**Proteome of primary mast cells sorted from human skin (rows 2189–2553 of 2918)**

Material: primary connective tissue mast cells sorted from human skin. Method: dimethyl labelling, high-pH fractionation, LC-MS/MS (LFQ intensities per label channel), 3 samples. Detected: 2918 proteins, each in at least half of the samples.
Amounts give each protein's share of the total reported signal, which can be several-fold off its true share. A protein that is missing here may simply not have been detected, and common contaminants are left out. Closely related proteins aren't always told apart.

Adenylate kinase 4, mitochondrial (AK4): 11 ppm; Chromobox protein homolog 1 (CBX1): 11 ppm; tRNA methyltransferase 10 homolog C (TRMT10C): 11 ppm; DNA topoisomerase 1 (TOP1): 11 ppm; eIF5-mimic protein 1 (BZW2): 10 ppm; Rap1 GTPase-activating protein 2 (RAP1GAP2): 10 ppm; Pyruvate dehydrogenase protein X component, mitochondrial (PDHX): 10 ppm; ATP synthase subunit s, mitochondrial (DMAC2L): 10 ppm; Ubiquitin carboxyl-terminal hydrolase isozyme L3 (UCHL3): 10 ppm; Ceramide transfer protein (CERT1): 10 ppm; NAD-dependent protein deacetylase sirtuin-2 (SIRT2): 10 ppm; Zinc finger RNA-binding protein (ZFR): 10 ppm; Biogenesis of lysosome-related organelles complex 1 subunit 5 (BLOC1S5): 10 ppm; Thyroid receptor-interacting protein 11 (TRIP11): 10 ppm; NADH dehydrogenase [ubiquinone] iron-sulfur protein 4, mitochondrial (NDUFS4): 10 ppm; Methyl-CpG-binding domain protein 2 (MBD2): 10 ppm; Deoxycytidylate deaminase (DCTD): 10 ppm.
Endoplasmic reticulum lectin 1 (ERLEC1): 10 ppm; Cleavage stimulation factor subunit 3 (CSTF3): 10 ppm; Mitochondrial import receptor subunit TOM40 homolog (TOMM40): 10 ppm; GTPase NRas (NRAS): 10 ppm; BRI3-binding protein (BRI3BP): 10 ppm; Elongation factor Ts, mitochondrial (TSFM): 10 ppm; SPRY domain-containing protein 4 (SPRYD4): 10 ppm; Acyl-coenzyme A diphosphatase NUDT19 (NUDT19): 10 ppm; Migration and invasion enhancer 1 (MIEN1): 10 ppm; Protein farnesyltransferase/geranylgeranyltransferase type-1 subunit alpha (FNTA): 10 ppm; WD repeat-containing protein 5 (WDR5): 10 ppm; Prostaglandin reductase 3 (PTGR3): 10 ppm; Rho-related GTP-binding protein RhoH (RHOH): 10 ppm; Cleavage and polyadenylation specificity factor subunit 1 (CPSF1): 10 ppm; Apolipoprotein D (APOD): 10 ppm; ATP synthase F(0) complex subunit a (MT-ATP6): 9.9 ppm; Inner nuclear membrane protein Man1 (LEMD3): 9.9 ppm.
mRNA export factor RAE1 (RAE1): 9.9 ppm; Protein transport protein Sec23B (SEC23B): 9.9 ppm; Negative elongation factor B (NELFB): 9.9 ppm; Heme oxygenase 2 (HMOX2): 9.9 ppm; Haloacid dehalogenase-like hydrolase domain-containing protein 2 (HDHD2): 9.9 ppm; Echinoderm microtubule-associated protein-like 5 (EML5/EML6): 9.8 ppm; Delta-1-pyrroline-5-carboxylate synthase (ALDH18A1): 9.8 ppm; Protein canopy homolog 3 (CNPY3): 9.8 ppm; HLA class I histocompatibility antigen, B alpha chain (HLA-B): 9.8 ppm; Peroxisomal membrane protein 11B (PEX11B): 9.8 ppm; Coatomer subunit zeta-1 (COPZ1): 9.8 ppm; Ubiquitin recognition factor in ER-associated degradation protein 1 (UFD1): 9.8 ppm; Ubiquitin-conjugating enzyme E2 Z (UBE2Z): 9.8 ppm; Proteasomal ubiquitin receptor ADRM1 (ADRM1): 9.7 ppm; Serine/threonine-protein kinase N1 (PKN1): 9.7 ppm; SRA stem-loop-interacting RNA-binding protein, mitochondrial (SLIRP): 9.7 ppm; Charged multivesicular body protein 2a (CHMP2A): 9.7 ppm.
Phenylalanine--tRNA ligase alpha subunit (FARSA): 9.6 ppm; Pleiotropic regulator 1 (PLRG1): 9.6 ppm; NADH dehydrogenase [ubiquinone] 1 beta subcomplex subunit 11, mitochondrial (NDUFB11): 9.6 ppm; SCY1-like protein 2 (SCYL2): 9.6 ppm; Thymidine kinase 2, mitochondrial (TK2): 9.6 ppm; Fibronectin (FN1): 9.6 ppm; Ubiquitin-conjugating enzyme E2 K (UBE2K): 9.5 ppm; Hepatoma-derived growth factor-related protein 3 (HDGFL3): 9.5 ppm; Nucleolar complex protein 2 homolog (NOC2L): 9.5 ppm; MYG1 exonuclease (MYG1): 9.5 ppm; Radixin (RDX): 9.5 ppm; Nuclear pore complex protein Nup133 (NUP133): 9.4 ppm; Histone deacetylase 2 (HDAC2): 9.4 ppm; Transcription and mRNA export factor ENY2 (ENY2): 9.4 ppm; NADH dehydrogenase [ubiquinone] 1 alpha subcomplex subunit 11 (NDUFA11): 9.4 ppm; 5-phosphohydroxy-L-lysine phospho-lyase (PHYKPL): 9.4 ppm; dCTP pyrophosphatase 1 (DCTPP1): 9.3 ppm.
Serine/arginine-rich splicing factor 11 (SRSF11): 9.3 ppm; Serine/threonine-protein kinase VRK1 (VRK1): 9.3 ppm; CTP synthase 2 (CTPS2): 9.3 ppm; WD40 repeat-containing protein SMU1 (SMU1): 9.2 ppm; CWF19-like protein 1 (CWF19L1): 9.2 ppm; N-myc-interactor (NMI): 9.2 ppm; Endoplasmic reticulum metallopeptidase 1 (ERMP1): 9.2 ppm; U2 snRNP-associated SURP motif-containing protein (U2SURP): 9.1 ppm; Exosome RNA helicase MTR4 (MTREX): 9.1 ppm; Serine protease HTRA2, mitochondrial (HTRA2): 9.1 ppm; Luc7-like protein 3 (LUC7L3): 9.1 ppm; Heat shock factor protein 1 (HSF1): 9.1 ppm; Synaptotagmin-like protein 4 (SYTL4): 9.1 ppm; Caspase-6 (CASP6): 9.1 ppm; Mixed lineage kinase domain-like protein (MLKL): 9.1 ppm; Large proline-rich protein BAG6 (BAG6): 9 ppm; Ubiquitin-like protein 5 (UBL5): 9 ppm.
Dedicator of cytokinesis protein 7 (DOCK7): 9 ppm; Vacuolar protein sorting-associated protein 8 homolog (VPS8): 9 ppm; CD81 antigen (CD81): 9 ppm; CapZ-interacting protein (RCSD1): 9 ppm; CD2-associated protein (CD2AP): 9 ppm; AP-3 complex subunit sigma-1 (AP3S1): 8.9 ppm; Thimet oligopeptidase (THOP1): 8.9 ppm; MTOR-associated protein MEAK7 (MEAK7): 8.9 ppm; Ras GTPase-activating protein-binding protein 2 (G3BP2): 8.9 ppm; BCL2/adenovirus E1B 19 kDa protein-interacting protein 2 (BNIP2): 8.9 ppm; Small nuclear ribonucleoprotein G (SNRPG/SNRPGP15): 8.8 ppm; Vacuolar ATPase assembly integral membrane protein VMA21 (VMA21): 8.8 ppm; Antigen peptide transporter 2 (TAP2): 8.8 ppm; Superkiller complex protein 3 (SKIC3): 8.8 ppm; COMM domain-containing protein 5 (COMMD5): 8.8 ppm; Transport and Golgi organization protein 2 homolog (TANGO2): 8.7 ppm; Set1/Ash2 histone methyltransferase complex subunit ASH2 (ASH2L): 8.7 ppm.
Monocarboxylate transporter 4 (SLC16A3): 8.7 ppm; Tapasin (TAPBP): 8.7 ppm; Phosphatidylinositol 4,5-bisphosphate 3-kinase catalytic subunit delta isoform (PIK3CD): 8.7 ppm; Vacuole membrane protein 1 (VMP1): 8.7 ppm; E3 ubiquitin-protein ligase ARIH1 (ARIH1): 8.7 ppm; Methylated-DNA--protein-cysteine methyltransferase (MGMT): 8.7 ppm; Iron-sulfur clusters transporter ABCB7, mitochondrial (ABCB7): 8.7 ppm; Biogenesis of lysosome-related organelles complex 1 subunit 4 (BLOC1S4): 8.7 ppm; Developmentally-regulated GTP-binding protein 1 (DRG1): 8.6 ppm; Testin (TES): 8.6 ppm; Protein BRICK1 (BRK1): 8.6 ppm; Protein SGT1 homolog (SUGT1): 8.5 ppm; AMP deaminase 3 (AMPD3): 8.5 ppm; TSC22 domain family protein 1 (TSC22D1): 8.5 ppm; Integrin alpha-M (ITGAM): 8.5 ppm; Nicotinamide/nicotinic acid mononucleotide adenylyltransferase 1 (NMNAT1): 8.5 ppm; Cytosolic purine 5'-nucleotidase (NT5C2): 8.5 ppm.
Cytochrome c oxidase assembly protein COX20, mitochondrial (COX20): 8.5 ppm; Tubulin alpha-8 chain (TUBA8): 8.4 ppm; Serine/threonine-protein phosphatase 2B catalytic subunit beta isoform (PPP3CB): 8.4 ppm; Proteasome adapter and scaffold protein ECM29 (ECPAS): 8.4 ppm; Vesicle transport protein USE1 (USE1): 8.4 ppm; NudC domain-containing protein 2 (NUDCD2): 8.4 ppm; ADP-ribosylation factor-like protein 2 (ARL2): 8.4 ppm; Ubiquitin-like-conjugating enzyme ATG3 (ATG3): 8.4 ppm; Lymphocyte antigen 75 (LY75): 8.3 ppm; Ras-related protein Rab-4B (RAB4B): 8.3 ppm; Tubulin--tyrosine ligase-like protein 12 (TTLL12): 8.3 ppm; Elongator complex protein 1 (ELP1): 8.3 ppm; Density-regulated protein (DENR): 8.3 ppm; Putative peptidyl-tRNA hydrolase PTRHD1 (PTRHD1): 8.3 ppm; Zinc finger protein 185 (ZNF185): 8.3 ppm; Amino acid transporter heavy chain SLC3A2 (SLC3A2): 8.3 ppm; Small glutamine-rich tetratricopeptide repeat-containing protein alpha (SGTA): 8.3 ppm.
CD48 antigen (CD48): 8.3 ppm; Lipid droplet-regulating VLDL assembly factor AUP1 (AUP1): 8.3 ppm; BLOC-1-related complex subunit 6 (BORCS6): 8.2 ppm; Lysine-specific histone demethylase 1A (KDM1A): 8.2 ppm; Threonine synthase-like 1 (THNSL1): 8.2 ppm; Ester hydrolase C11orf54 (C11orf54): 8.2 ppm; Prefoldin subunit 5 (PFDN5): 8.2 ppm; Mitochondrial outer membrane protein SLC25A46 (SLC25A46): 8.2 ppm; Polyadenylate-binding protein-interacting protein 1 (PAIP1): 8.1 ppm; Atypical kinase COQ8A, mitochondrial (COQ8A): 8.1 ppm; Pleckstrin (PLEK): 8.1 ppm; Acetyl-coenzyme A synthetase 2-like, mitochondrial (ACSS1): 8.1 ppm; TBC1 domain family member 17 (TBC1D17): 8.1 ppm; Protein Hook homolog 3 (HOOK3): 8.1 ppm; SWI/SNF-related matrix-associated actin-dependent regulator of chromatin subfamily B member 1 (SMARCB1): 8.1 ppm; Transducin-like enhancer protein 3 (TLE3): 8.1 ppm; DnaJ homolog subfamily B member 1 (DNAJB1): 8.1 ppm.
Cysteine protease ATG4C (ATG4C): 8.1 ppm; Pleckstrin homology domain-containing family F member 2 (PLEKHF2): 8 ppm; Protein NDRG3 (NDRG3): 8 ppm; Ras-related protein Rab-2B (RAB2B): 8 ppm; Elongation factor G, mitochondrial (GFM1): 8 ppm; Carbonic anhydrase 2 (CA2): 8 ppm; Spermidine synthase (SRM): 8 ppm; Interferon-induced protein with tetratricopeptide repeats 3 (IFIT3): 7.9 ppm; Ankyrin repeat domain-containing protein 27 (ANKRD27): 7.9 ppm; Transmembrane protein 120A (TMEM120A): 7.9 ppm; Parvalbumin alpha (PVALB): 7.9 ppm; Nuclear pore complex protein Nup107 (NUP107): 7.9 ppm; Small ribosomal subunit protein mS40 (MRPS18B): 7.9 ppm; D-aminoacyl-tRNA deacylase 1 (DTD1): 7.9 ppm; Histone deacetylase complex subunit SAP18 (SAP18): 7.9 ppm; Endoplasmic reticulum transmembrane helix translocase (ATP13A1): 7.9 ppm; 5'-AMP-activated protein kinase catalytic subunit alpha-1 (PRKAA1): 7.8 ppm.
Transcriptional repressor CTCF (CTCF): 7.8 ppm; Nucleolar transcription factor 1 (UBTF): 7.8 ppm; Protein phosphatase methylesterase 1 (PPME1): 7.8 ppm; DNA fragmentation factor subunit alpha (DFFA): 7.8 ppm; Voltage-gated hydrogen channel 1 (HVCN1): 7.7 ppm; 5'-nucleotidase domain-containing protein 1 (NT5DC1): 7.7 ppm; Mitochondrial fission factor (MFF): 7.7 ppm; Peptidyl-prolyl cis-trans isomerase-like 3 (PPIL3): 7.7 ppm; Mitogen-activated protein kinase 3 (MAPK3): 7.7 ppm; Calpain-7 (CAPN7): 7.7 ppm; Integrin alpha-X (ITGAX): 7.7 ppm; 1-phosphatidylinositol 4,5-bisphosphate phosphodiesterase beta-3 (PLCB3): 7.6 ppm; NF-X1-type zinc finger protein NFXL1 (NFXL1): 7.6 ppm; Centrin-2 (CETN2/CETN1): 7.6 ppm; NPC intracellular cholesterol transporter 1 (NPC1): 7.6 ppm; Protein YIPF5 (YIPF5): 7.6 ppm; Bcl-2-like protein 13 (BCL2L13): 7.5 ppm.
Vacuolar protein-sorting-associated protein 36 (VPS36): 7.5 ppm; Transcription factor A, mitochondrial (TFAM): 7.5 ppm; Rab3 GTPase-activating protein catalytic subunit (RAB3GAP1): 7.5 ppm; COMM domain-containing protein 4 (COMMD4): 7.5 ppm; Translation initiation factor IF-2, mitochondrial (MTIF2): 7.5 ppm; WASH complex subunit 3 (WASHC3): 7.5 ppm; Glycerol-3-phosphate phosphatase (PGP): 7.5 ppm; Adaptin ear-binding coat-associated protein 2 (NECAP2): 7.5 ppm; Thioredoxin-like protein 4A (TXNL4A): 7.5 ppm; Intermembrane lipid transfer protein VPS13A (VPS13A): 7.5 ppm; RNA-binding protein 14 (RBM14): 7.4 ppm; Vacuolar protein sorting-associated protein 41 homolog (VPS41): 7.4 ppm; UBX domain-containing protein 7 (UBXN7): 7.3 ppm; Transcriptional repressor protein YY1 (YY1/YY2): 7.3 ppm; Signal recognition particle 19 kDa protein (SRP19): 7.3 ppm; Tyrosine-protein phosphatase non-receptor type 9 (PTPN9): 7.3 ppm; Oxaloacetate tautomerase FAHD2A, mitochondrial (FAHD2A/FAHD2B): 7.3 ppm.
Ganglioside-induced differentiation-associated protein 1 (GDAP1): 7.2 ppm; Large ribosomal subunit protein mL38 (MRPL38): 7.2 ppm; Glycogen [starch] synthase, muscle (GYS1): 7.2 ppm; Mitofusin-2 (MFN2): 7.2 ppm; FAS-associated factor 2 (FAF2): 7.2 ppm; Vacuolar protein sorting-associated protein 16 homolog (VPS16): 7.2 ppm; RNA polymerase-associated protein RTF1 homolog (RTF1): 7.2 ppm; Tetratricopeptide repeat protein 1 (TTC1): 7.2 ppm; Alpha-ketoglutarate-dependent dioxygenase FTO (FTO): 7.2 ppm; Protein Dr1 (DR1): 7.2 ppm; Ras GTPase-activating protein 3 (RASA3): 7.1 ppm; Arf-GAP with GTPase, ANK repeat and PH domain-containing protein 1 (AGAP1): 7.1 ppm; Phosphatidylinositol-binding clathrin assembly protein (PICALM): 7.1 ppm; Adenosine 5'-monophosphoramidase HINT3 (HINT3): 7.1 ppm; STAM-binding protein (STAMBP): 7 ppm; SERPINE1 mRNA-binding protein 1 (SERBP1): 7 ppm; Probable rRNA-processing protein EBP2 (EBNA1BP2): 7 ppm.
6-phosphofructo-2-kinase/fructose-2,6-bisphosphatase 2 (PFKFB2): 7 ppm; Low-density lipoprotein receptor-related protein 2 (LRP2): 6.9 ppm; Phosphoinositide 3-kinase regulatory subunit 4 (PIK3R4): 6.9 ppm; Importin subunit alpha-7 (KPNA6): 6.9 ppm; Probable cysteine--tRNA ligase, mitochondrial (CARS2): 6.9 ppm; Grancalcin (GCA): 6.9 ppm; Importin-4 (IPO4): 6.9 ppm; Alternative protein MKKS (MKKS): 6.9 ppm; Conserved oligomeric Golgi complex subunit 3 (COG3): 6.9 ppm; Importin-9 (IPO9): 6.9 ppm; DCN1-like protein 1 (DCUN1D1): 6.8 ppm; Exosome complex component MTR3 (EXOSC6): 6.8 ppm; Cullin-1 (CUL1): 6.8 ppm; Exosome complex component RRP43 (EXOSC8): 6.8 ppm; Dipeptidyl peptidase 9 (DPP9): 6.8 ppm; Girdin (CCDC88A): 6.8 ppm; Interleukin-1 receptor accessory protein (IL1RAP): 6.7 ppm.
PAT complex subunit CCDC47 (CCDC47): 6.7 ppm; Splicing factor 45 (RBM17): 6.7 ppm; Importin subunit alpha-5 (KPNA1): 6.7 ppm; Regulator of G-protein signaling 19 (RGS19): 6.7 ppm; Protein YIPF6 (YIPF6): 6.7 ppm; SNW domain-containing protein 1 (SNW1): 6.6 ppm; Transmembrane protein 154 (TMEM154): 6.6 ppm; Regulator of G-protein signaling 13 (RGS13): 6.6 ppm; Exportin-4 (XPO4): 6.6 ppm; PC4 and SFRS1-interacting protein (PSIP1): 6.6 ppm; Bis(5'-adenosyl)-triphosphatase ENPP4 (ENPP4): 6.5 ppm; Protein O-GlcNAcase (OGA): 6.5 ppm; NADH dehydrogenase [ubiquinone] 1 beta subcomplex subunit 1 (NDUFB1): 6.5 ppm; Casein kinase II subunit alpha' (CSNK2A2): 6.5 ppm; Serine/threonine-protein kinase 38 (STK38): 6.5 ppm; Dual specificity mitogen-activated protein kinase kinase 1 (MAP2K1): 6.4 ppm; Regulatory-associated protein of mTOR (RPTOR): 6.4 ppm.
Multifunctional methyltransferase subunit TRM112-like protein (TRMT112): 6.4 ppm; Tubulin polymerization-promoting protein (TPPP): 6.4 ppm; CTD small phosphatase-like protein 2 (CTDSPL2): 6.4 ppm; ADP-ribosylation factor-binding protein GGA3 (GGA3): 6.4 ppm; Regulator of nonsense transcripts 2 (UPF2): 6.4 ppm; Microtubule-associated protein RP/EB family member 3 (MAPRE3): 6.3 ppm; Syntaxin-12 (STX12): 6.3 ppm; Sorting nexin-8 (SNX8): 6.3 ppm; Lipoamide acyltransferase component of branched-chain alpha-keto acid dehydrogenase complex, mitochondrial (DBT): 6.3 ppm; Adenosine kinase (ADK): 6.3 ppm; E3 ubiquitin-protein ligase TRIM21 (TRIM21): 6.3 ppm; DNA mismatch repair protein Msh2 (MSH2): 6.2 ppm; Calcium uptake protein 2, mitochondrial (MICU2): 6.2 ppm; Trans-Golgi network integral membrane protein 2 (TGOLN2): 6.2 ppm; NADH dehydrogenase [ubiquinone] 1 alpha subcomplex subunit 7 (NDUFA7): 6.2 ppm; Sorting nexin-1 (SNX1): 6.2 ppm; Signal peptide peptidase-like 2A (SPPL2A): 6.2 ppm.
Protein max (MAX): 6.2 ppm; Beta-galactosidase-1-like protein (GLB1L): 6.2 ppm; Lysosomal acid phosphatase (ACP2): 6.1 ppm; RalBP1-associated Eps domain-containing protein 1 (REPS1): 6.1 ppm; Small ribosomal subunit protein mS23 (MRPS23): 6.1 ppm; Homeobox protein cut-like 1 (CUX1): 6.1 ppm; C2 domain-containing protein 5 (C2CD5): 6.1 ppm; Serine/threonine-protein phosphatase 4 catalytic subunit (PPP4C): 6.1 ppm; Inosine triphosphate pyrophosphatase (ITPA): 6 ppm; ATP-dependent Clp protease proteolytic subunit, mitochondrial (CLPP): 6 ppm; DNA ligase 3 (LIG3): 6 ppm; V-type proton ATPase subunit F (ATP6V1F): 6 ppm; RNA-binding protein with serine-rich domain 1 (RNPS1): 6 ppm; Nucleolar and coiled-body phosphoprotein 1 (NOLC1): 6 ppm; Treacle protein (TCOF1): 6 ppm; Inactive C-alpha-formylglycine-generating enzyme 2 (SUMF2): 6 ppm; Ubiquitin-like modifier-activating enzyme ATG7 (ATG7): 6 ppm.
Importin subunit alpha-4 (KPNA3): 6 ppm; GTPase IMAP family member 6 (GIMAP6): 6 ppm; AP-1 complex subunit gamma-like 2 (AP1G2): 5.9 ppm; Alpha-globin transcription factor CP2 (TFCP2): 5.9 ppm; HIG1 domain family member 1A, mitochondrial (HIGD1A/HIGD1C): 5.9 ppm; Protein EVI2B (EVI2B): 5.9 ppm; Platelet-activating factor acetylhydrolase 2, cytoplasmic (PAFAH2): 5.9 ppm; Queuosine 5'-phosphate N-glycosylase/hydrolase (QNG1): 5.9 ppm; Proto-oncogene c-Rel (REL): 5.9 ppm; Chronophin (PDXP): 5.8 ppm; Cytochrome c oxidase assembly factor 3 homolog, mitochondrial (COA3): 5.8 ppm; Dynein light chain Tctex-type 3 (DYNLT3): 5.8 ppm; Actin-related protein 2/3 complex subunit 5-like protein (ARPC5L): 5.8 ppm; Cullin-4A (CUL4A): 5.8 ppm; CKLF-like MARVEL transmembrane domain-containing protein 6 (CMTM6): 5.8 ppm; Transcription factor Sp3 (SP3): 5.8 ppm; Developmentally-regulated GTP-binding protein 2 (DRG2): 5.8 ppm.
Protein disulfide isomerase CRELD1 (CRELD1): 5.8 ppm; Serine/threonine-protein kinase 10 (STK10): 5.8 ppm; Peptidyl-tRNA hydrolase 2, mitochondrial (PTRH2): 5.7 ppm; Two pore channel protein 1 (TPCN1): 5.7 ppm; Prenylcysteine oxidase 1-like (PCYOX1L): 5.7 ppm; DCC-interacting protein 13-beta (APPL2): 5.7 ppm; Tropomodulin-1 (TMOD1): 5.7 ppm; Methylthioribulose-1-phosphate dehydratase (APIP): 5.6 ppm; Nuclear receptor 2C2-associated protein (NR2C2AP): 5.6 ppm; Nuclear pore complex protein Nup85 (NUP85): 5.6 ppm; THO complex subunit 2 (THOC2): 5.6 ppm; DDB1- and CUL4-associated factor 7 (DCAF7): 5.6 ppm; Ubiquitin/ISG15-conjugating enzyme E2 L6 (UBE2L6): 5.5 ppm; Ataxin-10 (ATXN10): 5.5 ppm; N-terminal kinase-like protein (SCYL1): 5.5 ppm; Complement C3 (C3): 5.5 ppm; Insulin-degrading enzyme (IDE): 5.5 ppm.
mRNA cap guanine-N(7) methyltransferase (RNMT): 5.5 ppm; START domain-containing protein 10 (STARD10): 5.5 ppm; Calcium and integrin-binding protein 1 (CIB1): 5.5 ppm; Rho-related GTP-binding protein RhoF (RHOF): 5.4 ppm; Fibrillin-1 (FBN1): 5.4 ppm; Deubiquitinating protein VCPIP1 (VCPIP1): 5.4 ppm; Geranylgeranyl pyrophosphate synthase (GGPS1): 5.4 ppm; Zinc finger protein ubi-d4 (DPF2): 5.4 ppm; Arginyl-tRNA--protein transferase 1 (ATE1): 5.4 ppm; Splicing regulatory glutamine/lysine-rich protein 1 (SREK1): 5.4 ppm; Calcium uniporter regulatory subunit MCUb, mitochondrial (MCUB): 5.4 ppm; Acyl-coenzyme A thioesterase 11 (ACOT11): 5.4 ppm; Phosphatidylinositol 5-phosphate 4-kinase type-2 gamma (PIP4K2C): 5.4 ppm; Receptor-type tyrosine-protein phosphatase alpha (PTPRA): 5.4 ppm; ARF GTPase-activating protein GIT2 (GIT2): 5.4 ppm; Serine/threonine-protein phosphatase 4 regulatory subunit 3A (PPP4R3A): 5.3 ppm; Synaptosomal-associated protein 29 (SNAP29): 5.3 ppm.
Alpha-mannosidase 2 (MAN2A1): 5.3 ppm; Rab-like protein 3 (RABL3): 5.3 ppm; Phospholipid scramblase 1 (PLSCR1): 5.3 ppm; Major facilitator superfamily domain-containing protein 10 (MFSD10): 5.3 ppm; 2-aminoethanethiol dioxygenase (ADO): 5.3 ppm; Neuroplastin (NPTN): 5.2 ppm; Large ribosomal subunit protein bL19m (MRPL19): 5.2 ppm; Transmembrane protein 160 (TMEM160): 5.2 ppm; YTH domain-containing family protein 3 (YTHDF3/YTHDF1): 5.2 ppm; Ubiquitin conjugation factor E4 A (UBE4A): 5.2 ppm; Ganglioside-induced differentiation-associated protein 2 (GDAP2): 5.2 ppm; Tumor necrosis factor receptor type 1-associated DEATH domain protein (TRADD): 5.2 ppm; Transmembrane protein 50A (TMEM50A): 5.2 ppm; Bisphosphoglycerate mutase (BPGM): 5.1 ppm; Tumor protein p63-regulated gene 1-like protein (TPRG1L): 5.1 ppm; DnaJ homolog subfamily C member 11 (DNAJC11): 5.1 ppm; Myeloid differentiation primary response protein MyD88 (MYD88): 5.1 ppm.
Integrin alpha-5 (ITGA5): 5.1 ppm; FGFR1 oncogene partner 2 (FGFR1OP2): 5.1 ppm; Forkhead-associated domain-containing protein 1 (FHAD1): 5.1 ppm; Hemopexin (HPX): 5.1 ppm; Integrin alpha-L (ITGAL): 5.1 ppm; Exosome complex component RRP4 (EXOSC2): 5.1 ppm; Serine/arginine repetitive matrix protein 2 (SRRM2): 5.1 ppm; Transcription factor Sp1 (SP1): 5.1 ppm.